**Os09g0484200 protein (Os09g0484200), Oryza sativa**

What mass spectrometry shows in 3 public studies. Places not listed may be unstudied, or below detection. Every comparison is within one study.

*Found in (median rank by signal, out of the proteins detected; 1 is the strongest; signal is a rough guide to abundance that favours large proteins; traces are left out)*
cultured cells  rank 370 of 1900 (1 study)
shoot (Oryza sativa with Rhizoctonia solani)  rank 590 of 4300 (1 study)
shoot  rank 640 of 4300 (1 study)
seedling  rank 700 of 4200 (1 study)

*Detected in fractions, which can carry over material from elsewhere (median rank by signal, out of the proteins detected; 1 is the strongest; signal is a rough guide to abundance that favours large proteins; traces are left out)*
shoot, extracellular vesicles  rank 660 of 3900 (1 study)
shoot, extracellular vesicles (Oryza sativa with Rhizoctonia solani)  rank 960 of 3300 (1 study)